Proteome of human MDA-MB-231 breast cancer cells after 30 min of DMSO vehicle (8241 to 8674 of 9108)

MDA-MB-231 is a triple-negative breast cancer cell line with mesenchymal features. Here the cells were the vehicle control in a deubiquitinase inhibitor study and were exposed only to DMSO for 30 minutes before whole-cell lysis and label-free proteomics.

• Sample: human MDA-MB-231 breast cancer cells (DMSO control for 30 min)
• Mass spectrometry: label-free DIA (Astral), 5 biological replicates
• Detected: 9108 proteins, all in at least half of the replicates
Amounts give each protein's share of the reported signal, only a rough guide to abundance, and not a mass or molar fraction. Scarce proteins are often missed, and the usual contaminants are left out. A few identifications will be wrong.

GPSM3: 1.1 ppm; PLPP6: 1.1 ppm; FBXW2: 1.1 ppm; CHD7: 1.1 ppm; ALOX5: 1.1 ppm; C8orf76: 1.1 ppm; SLC35C1: 1.1 ppm; TIGD5: 1.1 ppm; GKAP1: 1.1 ppm; SIAH1: 1.1 ppm; IRF5: 1.1 ppm; MLLT3: 1.1 ppm; LYST: 1.1 ppm; EEF2KMT: 1.1 ppm; ARSK: 1.1 ppm; CDT1: 1.1 ppm.
PWWP2B: 1.1 ppm; MTBP: 1.1 ppm; CROT: 1 ppm; ADA: 1 ppm; FEM1A: 1 ppm; KAZN: 1 ppm; ADCY3: 1 ppm; ZSCAN21: 1 ppm; MARK4: 1 ppm; BRWD1: 1 ppm; KLHL42: 1 ppm; ZC3H12A: 1 ppm; IFT70B: 1 ppm; GRK5: 1 ppm; CBFA2T2: 1 ppm; SEPSECS: 1 ppm.
ESCO1: 1 ppm; TMCC1: 1 ppm; PPP2R3B: 1 ppm; ZRSR2: 1 ppm; CAPN15: 1 ppm; PCGF3: 1 ppm; ZNF827: 1 ppm; PIGH: 1 ppm; CEP95: 1 ppm; CLK2: 1 ppm; TMEM138: 1 ppm; SFMBT1: 1 ppm; SEPTIN3: 1 ppm; DENND5B: 1 ppm; CES2: 1 ppm; MAP7: 1 ppm.
MSLN: 1 ppm; TRAPPC6A: 1 ppm; CCDC14: 1 ppm; SCLT1: 1 ppm; ZNF8: 1 ppm; PRMT2: 1 ppm; ZBED5: 1 ppm; ZNF286A: 1 ppm; IFT80: 1 ppm; ABCC10: 1 ppm; MYBL1: 1 ppm; DMTN: 1 ppm; EIF4E3: 1 ppm; TENT4A: 1 ppm; KLHL20: 1 ppm; UQCC5: 0.99 ppm.
DEF8: 0.99 ppm; HECA: 0.99 ppm; IRF1: 0.99 ppm; ELL2: 0.99 ppm; RELT: 0.98 ppm; ARMC7: 0.98 ppm; GPAT2: 0.98 ppm; BHLHE40: 0.98 ppm; SDR16C5: 0.98 ppm; SAMD12: 0.98 ppm; ITPKA: 0.98 ppm; E4F1: 0.97 ppm; RNF115: 0.97 ppm; DSE: 0.97 ppm; EGR1: 0.97 ppm; PLEKHG2: 0.97 ppm.
FAM118A: 0.97 ppm; TOMM40L: 0.97 ppm; POLL: 0.97 ppm; ZNF174: 0.96 ppm; AGO4: 0.96 ppm; ANKRD12: 0.96 ppm; ZGRF1: 0.96 ppm; MBTPS2: 0.96 ppm; TMEM260: 0.96 ppm; ZNF319: 0.96 ppm; KLF13: 0.95 ppm; ZBTB8A: 0.95 ppm; ZBTB44: 0.95 ppm; PTPN21: 0.95 ppm; TMEM92: 0.95 ppm; KIAA0586: 0.95 ppm.
MREG: 0.95 ppm; USP37: 0.95 ppm; TERF1: 0.95 ppm; TRIM41: 0.94 ppm; KLHL26: 0.94 ppm; ZNF628: 0.94 ppm; ZNF771: 0.94 ppm; PPFIBP2: 0.93 ppm; HROB: 0.93 ppm; NIPA2: 0.93 ppm; DGCR6: 0.93 ppm; SIRT7: 0.93 ppm; UVSSA: 0.92 ppm; ARHGAP24: 0.92 ppm; POLH: 0.92 ppm; PRDM2: 0.92 ppm.
SPATC1L: 0.92 ppm; PIGN: 0.91 ppm; MARVELD2: 0.91 ppm; DEPDC1: 0.91 ppm; SLC1A3: 0.91 ppm; MCM10: 0.91 ppm; ETV4: 0.91 ppm; CEP63: 0.91 ppm; CLCN5: 0.91 ppm; N4BP2L2: 0.91 ppm; CPAP: 0.9 ppm; GMFG: 0.9 ppm; CELSR1: 0.9 ppm; SETD9: 0.9 ppm; CERK: 0.9 ppm; SWSAP1: 0.9 ppm.
LSM11: 0.9 ppm; HIVEP3: 0.89 ppm; ARHGAP8: 0.89 ppm; CPQ: 0.89 ppm; PODXL2: 0.89 ppm; MANBA: 0.89 ppm; RGS20: 0.89 ppm; NDST2: 0.89 ppm; GBA2: 0.89 ppm; OXNAD1: 0.89 ppm; FBXO33: 0.88 ppm; EVI2A: 0.88 ppm; COPZ2: 0.88 ppm; FBXL3: 0.88 ppm; FAM193B: 0.88 ppm; MPP2: 0.88 ppm.
DCAF12: 0.88 ppm; SLC11A2: 0.88 ppm; REST: 0.87 ppm; RARRES2: 0.87 ppm; NATD1: 0.87 ppm; CHST7: 0.87 ppm; BBC3: 0.87 ppm; BORA: 0.87 ppm; CARD11: 0.87 ppm; KPTN: 0.86 ppm; MTMR4: 0.86 ppm; SH3RF2: 0.86 ppm; DOCK8: 0.86 ppm; THAP1: 0.86 ppm; KPNA5: 0.85 ppm; MEF2A: 0.85 ppm.
STC1: 0.85 ppm; NPHP3: 0.85 ppm; LRIG1: 0.85 ppm; DDX11L8: 0.84 ppm; HSPBAP1: 0.84 ppm; EDEM2: 0.84 ppm; CEP164: 0.84 ppm; SPPL3: 0.84 ppm; SOCS6: 0.84 ppm; CFI: 0.84 ppm; ADGRG6: 0.84 ppm; RWDD3: 0.84 ppm; ARHGEF3: 0.84 ppm; FBXL2: 0.84 ppm; ZNF48: 0.83 ppm; PTPN13: 0.83 ppm.
SHC3: 0.83 ppm; ZFP64: 0.83 ppm; DOCK10: 0.83 ppm; C16orf87: 0.83 ppm; WDFY2: 0.83 ppm; ZCCHC14: 0.83 ppm; ITPKB: 0.83 ppm; MOAP1: 0.83 ppm; WASF3: 0.83 ppm; PTPN18: 0.82 ppm; TESMIN: 0.82 ppm; DENND5A: 0.82 ppm; RNF26: 0.82 ppm; ADCY7: 0.82 ppm; SEMA6B: 0.82 ppm; METTL2A: 0.82 ppm.
RNF216: 0.82 ppm; PDE7A: 0.82 ppm; FAM117B: 0.82 ppm; TMEM141: 0.82 ppm; HSPA2: 0.81 ppm; HDAC9: 0.81 ppm; NIPAL2: 0.81 ppm; ZDHHC2: 0.81 ppm; ZNF655: 0.81 ppm; AMN1: 0.81 ppm; TRAF4: 0.81 ppm; KDM2B: 0.8 ppm; PITPNM2: 0.8 ppm; CITED2: 0.8 ppm; MUTYH: 0.8 ppm; SCMH1: 0.8 ppm.
CCNE2: 0.8 ppm; PITX1: 0.8 ppm; RWDD2A: 0.8 ppm; ZNF526: 0.79 ppm; RGS12: 0.79 ppm; ACAD11: 0.79 ppm; ADIPOR1: 0.79 ppm; SMIM7: 0.79 ppm; RCBTB1: 0.79 ppm; SH2B3: 0.79 ppm; PGAP6: 0.78 ppm; SBNO2: 0.78 ppm; WDR91: 0.78 ppm; PEX26: 0.78 ppm; CCDC77: 0.78 ppm; COP1: 0.78 ppm.
ZNF414: 0.77 ppm; GNPTAB: 0.77 ppm; CTDSP1: 0.77 ppm; SLC39A13: 0.77 ppm; VWA1: 0.77 ppm; SYNC: 0.76 ppm; ZMYND19: 0.76 ppm; BOK: 0.76 ppm; TMEM175: 0.76 ppm; ZNF184: 0.76 ppm; OAF: 0.76 ppm; FOXN2: 0.76 ppm; ZNF407: 0.75 ppm; N4BP2: 0.75 ppm; TTC3: 0.75 ppm; NUAK2: 0.75 ppm.
EVL: 0.75 ppm; SPATA13: 0.74 ppm; TRMT12: 0.74 ppm; TRIM23: 0.74 ppm; FBRSL1: 0.74 ppm; SP4: 0.74 ppm; KCTD6: 0.74 ppm; TGFA: 0.73 ppm; PCMTD2: 0.73 ppm; BMP1: 0.73 ppm; TMEM134: 0.73 ppm; PEX10: 0.72 ppm; GDPD1: 0.72 ppm; SLC37A3: 0.71 ppm; SLC29A3: 0.71 ppm; CFAP47: 0.71 ppm.
ST3GAL2: 0.71 ppm; RYK: 0.71 ppm; SPRY1: 0.71 ppm; OTUD3: 0.71 ppm; DCAF4: 0.71 ppm; DENND3: 0.71 ppm; MOSPD3: 0.7 ppm; ZNF689: 0.7 ppm; ZFHX3: 0.7 ppm; DCAF15: 0.7 ppm; MBOAT1: 0.69 ppm; MRPL36: 0.69 ppm; PHLPP1: 0.69 ppm; FOXO3: 0.69 ppm; ZEB2: 0.68 ppm; FAAH: 0.68 ppm.
LGALS12: 0.68 ppm; FGGY: 0.68 ppm; ZKSCAN3: 0.68 ppm; ZFP62: 0.68 ppm; ZNF581: 0.67 ppm; KIF24: 0.67 ppm; GFOD1: 0.67 ppm; BTRC: 0.67 ppm; AEBP2: 0.67 ppm; VSTM2L: 0.67 ppm; IQCB1: 0.66 ppm; B3GNTL1: 0.66 ppm; SMUG1: 0.66 ppm; FEM1C: 0.66 ppm; EAF2: 0.66 ppm; TRIM62: 0.66 ppm.
ARRDC3: 0.66 ppm; PCGF5: 0.66 ppm; IRF7: 0.66 ppm; ZNF532: 0.66 ppm; MFHAS1: 0.66 ppm; ARVCF: 0.65 ppm; ZNF317: 0.65 ppm; ETFRF1: 0.65 ppm; PCDHB10: 0.65 ppm; PDE10A: 0.64 ppm; ZNF417: 0.64 ppm; PPM1H: 0.64 ppm; PARP16: 0.64 ppm; CEP68: 0.64 ppm; SLC25A16: 0.64 ppm; CNNM2: 0.64 ppm.
RNF6: 0.64 ppm; TMEM17: 0.64 ppm; ZNF551: 0.63 ppm; BBS1: 0.63 ppm; E2F6: 0.63 ppm; C1orf43: 0.63 ppm; TRIML2: 0.63 ppm; NAPEPLD: 0.63 ppm; SHISA2: 0.63 ppm; TNS2: 0.63 ppm; KLF6: 0.63 ppm; SPIRE2: 0.63 ppm; RFWD3: 0.63 ppm; EML1: 0.63 ppm; FOXM1: 0.62 ppm; PLSCR4: 0.62 ppm.
RBM18: 0.62 ppm; LPAR2: 0.62 ppm; CALHM2: 0.62 ppm; MST1: 0.62 ppm; XRCC3: 0.62 ppm; PPM1D: 0.62 ppm; SKA2: 0.62 ppm; DESI2: 0.62 ppm; ARHGAP39: 0.62 ppm; PCDH12: 0.61 ppm; RESF1: 0.61 ppm; HMGN3: 0.61 ppm; ZNF516: 0.61 ppm; TMEM183A: 0.61 ppm; ZNF770: 0.61 ppm; EZH1: 0.61 ppm.
RNLS: 0.6 ppm; FBXW4: 0.6 ppm; CNEP1R1: 0.6 ppm; RXYLT1: 0.6 ppm; MID2: 0.6 ppm; ZNF444: 0.6 ppm; ZMYM6: 0.6 ppm; PLK4: 0.6 ppm; ANKS6: 0.6 ppm; DOP1A: 0.6 ppm; SMIM29: 0.59 ppm; BICRAL: 0.59 ppm; ZNF146: 0.59 ppm; PHTF1: 0.59 ppm; ATP9A: 0.59 ppm; TSPAN5: 0.59 ppm.
PALM: 0.58 ppm; DYNLT2B: 0.58 ppm; F2RL1: 0.58 ppm; SPRTN: 0.58 ppm; F13A1: 0.58 ppm; TSPAN8: 0.58 ppm; MSL3: 0.57 ppm; FBXO17: 0.57 ppm; RAD51B: 0.57 ppm; RASSF5: 0.57 ppm; SLC25A30: 0.57 ppm; WBP1L: 0.57 ppm; TMEM50B: 0.57 ppm; TTC14: 0.57 ppm; USP42: 0.56 ppm; HMGXB3: 0.56 ppm.
ETV5: 0.56 ppm; SETD6: 0.56 ppm; RNF8: 0.56 ppm; DDO: 0.56 ppm; ZNF524: 0.56 ppm; WNT5B: 0.56 ppm; ABHD17A: 0.55 ppm; GEMIN7: 0.55 ppm; SNAPC3: 0.55 ppm; MAPK8IP3: 0.55 ppm; CDK14: 0.55 ppm; DBF4: 0.55 ppm; ZNF362: 0.54 ppm; TCEANC2: 0.54 ppm; CDH3: 0.53 ppm; CNTNAP3: 0.53 ppm.
CTDSP2: 0.53 ppm; WDR53: 0.53 ppm; COA8: 0.53 ppm; TP73: 0.52 ppm; TPPP: 0.52 ppm; GDPD3: 0.52 ppm; GPX4: 0.52 ppm; AFAP1L1: 0.52 ppm; LMLN: 0.52 ppm; RNF19A: 0.51 ppm; FANCM: 0.51 ppm; FABP3: 0.51 ppm; MKNK2: 0.51 ppm; KIF3C: 0.51 ppm; MLF1: 0.5 ppm; DCLK1: 0.5 ppm.
ZNF776: 0.5 ppm; TMEM62: 0.5 ppm; ZDHHC18: 0.5 ppm; FBXL4: 0.5 ppm; SLC35D2: 0.5 ppm; ZBED3: 0.5 ppm; CFAP418: 0.5 ppm; MSL2: 0.5 ppm; SZT2: 0.5 ppm; ZNF496: 0.5 ppm; EOLA2/EOLA1: 0.5 ppm; TIAM2: 0.5 ppm; GGT7: 0.5 ppm; CRACR2B: 0.49 ppm; BDP1: 0.49 ppm; PRPF40B: 0.49 ppm.
PAOX: 0.49 ppm; ZDHHC14: 0.49 ppm; SULT1C2: 0.49 ppm; ZNF646: 0.49 ppm; TMEM94: 0.49 ppm; GTDC1: 0.49 ppm; KIZ: 0.49 ppm; WHR1: 0.48 ppm; RASSF8: 0.48 ppm; CCDC71: 0.48 ppm; IL15RA: 0.48 ppm; ZIC2: 0.48 ppm; POLI: 0.48 ppm; ARSA: 0.48 ppm; ZRANB3: 0.48 ppm; MOXD1: 0.48 ppm.
ASB3: 0.48 ppm; SLC25A33: 0.48 ppm.